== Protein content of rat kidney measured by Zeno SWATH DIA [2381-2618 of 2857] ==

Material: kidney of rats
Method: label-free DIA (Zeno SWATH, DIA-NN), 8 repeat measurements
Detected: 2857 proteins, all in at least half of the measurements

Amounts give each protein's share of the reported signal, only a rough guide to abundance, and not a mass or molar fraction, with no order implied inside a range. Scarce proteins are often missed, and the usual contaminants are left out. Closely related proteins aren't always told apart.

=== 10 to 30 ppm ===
Abcc3 (ATP-binding cassette sub-family C member 3) [O88563]
Abhd10 (Palmitoyl-protein thioesterase ABHD10, mitochondrial) [Q5I0K5]
Acaca (Acetyl-CoA carboxylase 1) [P11497]
Acot12 (Acetyl-coenzyme A thioesterase) [Q99NB7]
Adap2 (Arf-GAP with dual PH domain-containing protein 2) [Q9JK15]
Akap8 (A-kinase anchor protein 8) [Q63014]
Akt2 (RAC-beta serine/threonine-protein kinase) [P47197]
Amph (Amphiphysin) [O08838]
Aoc3 (Amine oxidase [copper-containing] 3) [O08590]
Apcs (Serum amyloid P-component) [P23680]
Appl2 (DCC-interacting protein 13-beta) [B4F779]
Arhgef1 (Rho guanine nucleotide exchange factor 1) [Q9Z1I6]
Arhgef2 (Rho guanine nucleotide exchange factor 2) [Q5FVC2]
Asns (Asparagine synthetase [glutamine-hydrolyzing]) [P49088]
Atg5 (Autophagy protein 5) [Q3MQ06]
Atg7 (Ubiquitin-like modifier-activating enzyme ATG7) [Q641Y5]
Aup1 (Lipid droplet-regulating VLDL assembly factor AUP1) [A1L134]
Bet1 (BET1 homolog) [Q62896]
Cacna2d1 (Voltage-dependent calcium channel subunit alpha-2/delta-1) [P54290]
Cand2 (Cullin-associated NEDD8-dissociated protein 2) [Q9R0L4]
Caskin1 (Caskin-1) [Q8VHK2]
Casp1 (Caspase-1) [P43527]
Cd82 (CD82 antigen) [O70352]
Cdc73 (Parafibromin) [Q4V8C8]
Cdk11b (Cyclin-dependent kinase 11B) [P46892]
Cdkn2aip (CDKN2A-interacting protein) [Q5U2X0]
Ceacam1 (Cell adhesion molecule CEACAM1) [P16573]
Celf2 (CUGBP Elav-like family member 2) [Q792H5]
Cfap36 (Cilia- and flagella-associated protein 36) [Q4V8E4]
Chm (Rab proteins geranylgeranyltransferase component A 1) [P37727]
Clns1a (Methylosome subunit pICln) [Q04753]
Cog6 (Conserved oligomeric Golgi complex subunit 6) [Q68FP9]
Col3a1 (Collagen alpha-1(III) chain) [P13941]
Cpb2 (Carboxypeptidase B2) [Q9EQV9]
Cpn1 (Carboxypeptidase N catalytic chain) [Q9EQV8]
Cpsf7 (Cleavage and polyadenylation specificity factor subunit 7) [Q5XI29]
Cstf1 (Cleavage stimulation factor subunit 1) [Q5BJQ6]
Ctbp2 (C-terminal-binding protein 2) [Q9EQH5]
Ctss (Cathepsin S) [Q02765]
Cyp2d4 (Cytochrome P450 2D4) [Q64680]
Dad1 (Dolichyl-diphosphooligosaccharide--protein glycosyltransferase subunit DAD1) [P61805]
Dcaf11 (DDB1- and CUL4-associated factor 11) [Q5M9G8]
Dcaf8 (DDB1- and CUL4-associated factor 8) [Q5U2M6]
Dhx30 (ATP-dependent RNA helicase DHX30) [Q5BJS0]
Dnajc2 (DnaJ homolog subfamily C member 2) [Q7TQ20]
Dnph1 (5-hydroxymethyl-dUMP N-hydrolase) [O35820]
Dr1 (Protein Dr1) [Q5XI68]
Eif2b1 (Translation initiation factor eIF2B subunit alpha) [Q64270]
Eif2b4 (Translation initiation factor eIF2B subunit delta) [Q63186]
Eipr1 (EARP and GARP complex-interacting protein 1) [Q5PPK9]
Erc1 (ELKS/Rab6-interacting/CAST family member 1) [Q811U3]
Esrp2 (Epithelial splicing regulatory protein 2) [B2RYJ8]
F13a1 (Coagulation factor XIII A chain) [O08619]
Fam3c (Protein FAM3C) [Q810F4]
Fen1 (Flap endonuclease 1) [Q5XIP6]
Ftcd (Formimidoyltransferase-cyclodeaminase) [O88618]
Gfer (FAD-linked sulfhydryl oxidase ALR) [Q63042]
Gmpr (GMP reductase 1) [Q9Z244]
Gnao1 (Guanine nucleotide-binding protein G(o) subunit alpha) [P59215]
Gnl3 (Guanine nucleotide-binding protein-like 3) [Q811S9]
Gnpat (Dihydroxyacetone phosphate acyltransferase) [Q9ES71]
Golga7 (Golgin subfamily A member 7) [Q6AYQ1]
Golim4 (Golgi integral membrane protein 4) [Q5BJK8]
Golph3 (Golgi phosphoprotein 3) [Q9ERE4]
Gosr1 (Golgi SNAP receptor complex member 1) [Q62931]
Gulp1 (PTB domain-containing engulfment adapter protein 1) [Q5PQS4]
Gys1 (Glycogen [starch] synthase, muscle) [A2RRU1]
Homer1 (Homer protein homolog 1) [Q9Z214]
Hpgd (15-hydroxyprostaglandin dehydrogenase [NAD(+)]) [O08699]
Hspbp1 (Hsp70-binding protein 1) [Q6IMX7]
Htt (Huntingtin) [P51111]
Idnk (Probable gluconokinase) [Q32PY9]
Ier3ip1 (Immediate early response 3-interacting protein 1) [P85007]
Ikbkg (NF-kappa-B essential modulator) [Q6TMG5]
Inppl1 (Phosphatidylinositol 3,4,5-trisphosphate 5-phosphatase 2) [Q9WVR3]
Irf2bpl (Probable E3 ubiquitin-protein ligase IRF2BPL) [Q5EIC4]
Isoc2 (Isochorismatase domain-containing protein 2) [Q5U3Z3]
Itpr3 (Inositol 1,4,5-trisphosphate-gated calcium channel ITPR3) [Q63269]
Jpt2 (Jupiter microtubule associated homolog 2) [Q5BK20]
Kcna2 (Potassium voltage-gated channel subfamily A member 2) [P63142]
Lcmt1 (Leucine carboxyl methyltransferase 1) [Q6P4Z6]
Lipa (Lysosomal acid lipase/cholesteryl ester hydrolase) [Q64194]
Ltbp1 (Latent-transforming growth factor beta-binding protein 1) [Q00918]
Lyrm1 (LYR motif-containing protein 1) [B2RYU8]
Map1a (Microtubule-associated protein 1A) [P34926]
Map6 (Microtubule-associated protein 6) [Q63560]
Mapk9 (Mitogen-activated protein kinase 9) [P49186]
Mff (Mitochondrial fission factor) [Q4KM98]
Mrps25 (Small ribosomal subunit protein mS25) [Q4QR80]
Mta1 (Metastasis-associated protein MTA1) [Q62599]
Mtmr12 (Myotubularin-related protein 12) [Q5FVM6]
Naa35 (N-alpha-acetyltransferase 35, NatC auxiliary subunit) [Q6DKG0]
Nadsyn1 (Glutamine-dependent NAD(+) synthetase) [Q812E8]
Ncbp2 (Nuclear cap-binding protein subunit 2) [B1WC40]
Ndrg2 (Protein NDRG2) [Q8VBU2]
Npr3 (Atrial natriuretic peptide receptor 3) [P41740]
Nrp1 (Neuropilin-1) [Q9QWJ9]
Nsdhl (Sterol-4-alpha-carboxylate 3-dehydrogenase, decarboxylating) [Q5PPL3]
Nup153 (Nuclear pore complex protein Nup153) [P49791]
Nup155 (Nuclear pore complex protein Nup155) [P37199]
Ogfr (Opioid growth factor receptor) [Q9QXY4]
Osgepl1 (tRNA N6-adenosine threonylcarbamoyltransferase, mitochondrial) [Q4V7F3]
P08932 (T-kininogen 2)
Pank4 (4'-phosphopantetheine phosphatase) [Q923S8]
Pdcd2 (Programmed cell death protein 2) [P47816]
Pdp1 ([Pyruvate dehydrogenase [acetyl-transferring]]-phosphatase 1, mitochondrial) [O88483]
Pds5a (Sister chromatid cohesion protein PDS5 homolog A) [A4L9P7]
Pex11a (Peroxisomal membrane protein 11A) [O70597]
Pex5 (Peroxisomal targeting signal 1 receptor) [Q2M2R8]
Pex6 (Peroxisomal ATPase PEX6) [P54777]
Pfkfb2 (6-phosphofructo-2-kinase/fructose-2,6-bisphosphatase 2) [Q9JJH5]
Pggt1b (Geranylgeranyl transferase type-1 subunit beta) [P53610]
Pisd (Phosphatidylserine decarboxylase proenzyme, mitochondrial) [D3ZAW2]
Pla2g15 (Lysosomal phospholipase A and acyltransferase) [Q675A5]
Pofut1 (GDP-fucose protein O-fucosyltransferase 1) [Q6EV70]
Pole3 (DNA polymerase epsilon subunit 3) [Q642A5]
Ppp1r11 (E3 ubiquitin-protein ligase PPP1R11) [Q6MFY6]
Ppp1r1b (Protein phosphatase 1 regulatory subunit 1B) [Q6J4I0]
Ppp3r1 (Calcineurin subunit B type 1) [P63100]
Prkacb (cAMP-dependent protein kinase catalytic subunit beta) [P68182]
Prkar2b (cAMP-dependent protein kinase type II-beta regulatory subunit) [P12369]
Prkca (Protein kinase C alpha type) [P05696]
Prkcb (Protein kinase C beta type) [P68403]
Prrc2a (Protein PRRC2A) [Q6MG48]
Psmb8 (Proteasome subunit beta type-8) [P28064]
Ptgfrn (Prostaglandin F2 receptor negative regulator) [Q62786]
Ptk2b (Protein-tyrosine kinase 2-beta) [P70600]
Ptpn9 (Tyrosine-protein phosphatase non-receptor type 9) [Q641Z2]
Pycr2 (Pyrroline-5-carboxylate reductase 2) [Q6AY23]
Rab13 (Ras-related protein Rab-13) [P35286]
Rabep1 (Rab GTPase-binding effector protein 1) [O35550]
Rasa1 (Ras GTPase-activating protein 1) [P50904]
Rasa3 (Ras GTPase-activating protein 3) [Q9QYJ2]
Rbm22 (Pre-mRNA-splicing factor RBM22) [Q4V7D7]
Recql (ATP-dependent DNA helicase Q1) [Q6AYJ1]
Rnf2 (E3 ubiquitin-protein ligase RING2) [Q4KLY4]
Rogdi (Protein rogdi homolog) [Q4V7D2]
Rpap3 (RNA polymerase II-associated protein 3) [Q68FQ7]
RT1-Ba (Rano class II histocompatibility antigen, B alpha chain) [P20037]
Sarg (Specifically androgen-regulated gene protein) [Q499V8]
Sel1l (Protein sel-1 homolog 1) [Q80Z70]
Serpine2 (Glia-derived nexin) [P07092]
Sh3glb2 (Endophilin-B2) [Q5PPJ9]
Sh3kbp1 (SH3 domain-containing kinase-binding protein 1) [Q925Q9]
Shroom2 (Protein Shroom2) [Q7TP36]
Slc12a4 (Solute carrier family 12 member 4) [Q63632]
Slc15a1 (Solute carrier family 15 member 1) [P51574]
Slc20a1 (Sodium-dependent phosphate transporter 1) [Q9JJP0]
Slc25a46 (Mitochondrial outer membrane protein SLC25A46) [Q5EB62]
Slc9a1 (Sodium/hydrogen exchanger 1) [P26431]
Sqle (Squalene monooxygenase) [P52020]
Srgap2 (SLIT-ROBO Rho GTPase-activating protein 2) [D4A208]
Stat5b (Signal transducer and activator of transcription 5B) [P52632]
Stk3 (Serine/threonine-protein kinase 3) [O54748]
Stx18 (Syntaxin-18) [Q68FW4]
Stx6 (Syntaxin-6) [Q63635]
Svip (Small VCP/p97-interacting protein) [P0C0A9]
Syf2 (Pre-mRNA-splicing factor SYF2) [Q4QRB2]
Taok3 (Serine/threonine-protein kinase TAO3) [Q53UA7]
Tap1 (Antigen peptide transporter 1) [P36370]
Tax1bp1 (Tax1-binding protein 1 homolog) [Q66HA4]
Tbce (Tubulin-specific chaperone E) [Q5FVQ9]
Tdrp (Testis development-related protein) [Q498E2]
Them6 (Protein THEM6) [Q5XIE1]
Thoc5 (THO complex subunit 5 homolog) [Q68FX7]
Tm9sf1 (Transmembrane 9 superfamily member 1) [Q66HF2]
Tnnt3 (Troponin T, fast skeletal muscle) [P09739]
Trappc2l (Trafficking protein particle complex subunit 2-like protein) [B2RYU6]
Trappc4 (Trafficking protein particle complex subunit 4) [Q69BT7]
Trpv2 (Transient receptor potential cation channel subfamily V member 2) [Q9WUD2]
Tssc4 (U5 small nuclear ribonucleoprotein TSSC4) [Q5XIB1]
Txndc15 (Thioredoxin domain-containing protein 15) [Q5BJT4]
Vamp5 (Vesicle-associated membrane protein 5) [Q9Z2J5]
Wdr44 (WD repeat-containing protein 44) [Q9R037]
Wipi2 (WD repeat domain phosphoinositide-interacting protein 2) [Q6AY57]
Xpnpep3 (Xaa-Pro aminopeptidase 3) [B5DEQ3]
Xrcc1 (DNA repair protein XRCC1) [Q9ESZ0]
Zc3h18 (Zinc finger CCCH domain-containing protein 18) [Q6TQE1]

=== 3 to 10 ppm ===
Aadac (Arylacetamide deacetylase) [Q9QZH8]
Abca17 (ATP-binding cassette sub-family A member 17) [E9PU17]
Ace (Angiotensin-converting enzyme) [P47820]
Alas1 (5-aminolevulinate synthase, non-specific, mitochondrial) [P13195]
Casp8 (Caspase-8) [Q9JHX4]
Cd1d (Antigen-presenting glycoprotein CD1d) [Q63493]
Cds2 (Phosphatidate cytidylyltransferase 2) [Q91XU8]
Clic2 (Chloride intracellular channel protein 2) [Q5M883]
Cyp4a10 (Cytochrome P450 4A10) [P08516]
Dync2h1 (Cytoplasmic dynein 2 heavy chain 1) [Q9JJ79]
Faah (Fatty-acid amide hydrolase 1) [P97612]
Fbxl15 (F-box/LRR-repeat protein 15) [D4ABB4]
Fgf1 (Fibroblast growth factor 1) [P61149]
Fut11 (GDP-fucose protein O-fucosyltransferase 4) [Q68FV3]
Habp4 (Intracellular hyaluronan-binding protein 4) [A1L1K8]
Iws1 (Protein IWS1 homolog) [Q3SWT4]
Katnal1 (Katanin p60 ATPase-containing subunit A-like 1) [Q5XIK7]
Kcnj10 (ATP-sensitive inward rectifier potassium channel 10) [P49655]
Kif1c (Kinesin-like protein KIF1C) [O35787]
Lias (Lipoyl synthase, mitochondrial) [Q5XIH4]
Lyrm9 (LYR motif-containing protein 9) [B2RZD7]
Lzts3 (Leucine zipper putative tumor suppressor 3) [Q8K1Q4]
Mark1 (Serine/threonine-protein kinase MARK1) [O08678]
Mark3 (MAP/microtubule affinity-regulating kinase 3) [Q8VHF0]
Mfn1 (Mitofusin-1) [Q8R4Z9]
Mindy1 (Ubiquitin carboxyl-terminal hydrolase MINDY-1) [Q5BJQ2]
Mlst8 (Target of rapamycin complex subunit LST8) [Q9Z2K5]
Ndel1 (Nuclear distribution protein nudE-like 1) [Q78PB6]
Nqo1 (NAD(P)H dehydrogenase [quinone] 1) [P05982]
Nup35 (Nucleoporin NUP35) [Q68FY1]
Os9 (Protein OS-9) [Q5RKH6]
Pde2a (cGMP-dependent 3',5'-cyclic phosphodiesterase) [Q01062]
Phldb1 (Pleckstrin homology-like domain family B member 1) [Q63312]
Plcg1 (1-phosphatidylinositol 4,5-bisphosphate phosphodiesterase gamma-1) [P10686]
Plxna3 (Plexin-A3) [D3ZPX4]
Polr2g (DNA-directed RNA polymerase II subunit RPB7) [P62489]
Pomgnt2 (Protein O-linked-mannose beta-1,4-N-acetylglucosaminyltransferase 2) [Q5NDF0]
Ppil3 (Peptidyl-prolyl cis-trans isomerase-like 3) [Q812D3]
Ppp2r2d (Serine/threonine-protein phosphatase 2A 55 kDa regulatory subunit B delta isoform) [P56932]
Prkce (Protein kinase C epsilon type) [P09216]
Rab12 (Ras-related protein Rab-12) [P35284]
Rab8b (Ras-related protein Rab-8B) [P70550]
Ralgapb (Ral GTPase-activating protein subunit beta) [P86410]
Rnf114 (E3 ubiquitin-protein ligase RNF114) [Q6J2U6]
Scaf8 (SR-related and CTD-associated factor 8) [Q63623]
Sgpl1 (Sphingosine-1-phosphate lyase 1) [Q8CHN6]
Sh3bp1 (SH3 domain-binding protein 1) [D3ZFJ3]
Smad2 (Mothers against decapentaplegic homolog 2) [O70436]
Snrpc (U1 small nuclear ribonucleoprotein C) [D3ZCL3]
Specc1l (Cytospin-A) [Q2KN99]
Sptlc1 (Serine palmitoyltransferase 1) [D4A2H2]
Srcin1 (SRC kinase signaling inhibitor 1) [Q9QXY2]
Trafd1 (TRAF-type zinc finger domain-containing protein 1) [Q99MM4]
Trip10 (Cdc42-interacting protein 4) [P97531]
Ube2b (Ubiquitin-conjugating enzyme E2 B) [P63149]
Wdr18 (WD repeat-containing protein 18) [Q499N3]
Wdr26 (WD repeat-containing protein 26) [F1LTR1]
Zbtb7a (Zinc finger and BTB domain-containing protein 7A) [Q9QZ48]
Zc3hav1 (Zinc finger CCCH-type antiviral protein 1) [Q8K3Y6]
Zfp36l1 (mRNA decay activator protein ZFP36L1) [P17431]